Title: Kinase engagement by zanubrutinib in human HEK293T cells measured by XO44 probe competition

Zanubrutinib is a second-generation covalent BTK inhibitor designed to be more selective than ibrutinib. HEK293T cells were pretreated with 10 µM zanubrutinib or vehicle and then labelled with XO44, a probe that reacts with a conserved lysine in kinase ATP pockets. Probe-labelled proteins were enriched and quantified by label-free mass spectrometry. Reduced labelling after drug pretreatment indicates that the drug occupies that ATP site in living cells.

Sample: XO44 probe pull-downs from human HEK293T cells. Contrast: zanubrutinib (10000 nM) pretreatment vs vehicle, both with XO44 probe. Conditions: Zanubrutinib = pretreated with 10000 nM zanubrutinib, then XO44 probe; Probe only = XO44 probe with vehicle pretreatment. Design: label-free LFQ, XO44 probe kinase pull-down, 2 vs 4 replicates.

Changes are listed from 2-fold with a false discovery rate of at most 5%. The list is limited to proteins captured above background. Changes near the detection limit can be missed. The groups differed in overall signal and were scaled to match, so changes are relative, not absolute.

Of 181 proteins compared, none was higher and 3 lower in “Zanubrutinib” than in “Probe only”.

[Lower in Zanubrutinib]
PFKL: 3.6×, 2/2 agree; LYN: 2.8×, 2/2 agree; YES1: 2.2×, 2/2 agree.

A small number of proteins show reduced probe labelling, among them the SRC-family kinases LYN and YES1. The liver-type phosphofructokinase PFKL also shows reduced labelling; it is an ATP-binding glycolytic enzyme rather than a protein kinase.